Triticum aestivum leucine--tRNA ligase (LOC123187800)

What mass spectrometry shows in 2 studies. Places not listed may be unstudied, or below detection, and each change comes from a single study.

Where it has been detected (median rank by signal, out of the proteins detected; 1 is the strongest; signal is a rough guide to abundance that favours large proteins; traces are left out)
  leaf; #1800 of 4100 (1 study)
  root; #2400 of 6100 (1 study)

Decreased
  leaves of hydroponically grown wheat seedlings (cultivar Leningradskaya 6) | drought (20% PEG-6000, 8 days) vs control | 2.1-fold (n=3)